Title: Sus scrofa NADH dehydrogenase (XP_020942457.1)

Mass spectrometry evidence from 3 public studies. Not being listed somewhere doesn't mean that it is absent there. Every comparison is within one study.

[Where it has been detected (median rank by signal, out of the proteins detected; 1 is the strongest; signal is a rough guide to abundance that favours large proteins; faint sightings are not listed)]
heart | #190 of 1300 (2 studies, 150 to 230)
skeletal muscle (thigh) | #310 of 1700 (1 study)
skeletal muscle | #350 of 1800 (2 studies, 240 to 460)
skeletal muscle (upper arm) | #360 of 1600 (1 study)
biceps femoris muscle | #350 of 910 (1 study)
triceps brachii muscle | #400 of 950 (1 study)
muscle satellite cells | #1300 of 2700 (1 study)

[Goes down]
DMD exon 52 deletion vs wild type, younger than 1 week [skeletal muscle of domestic pigs]: 2.1× (n=4)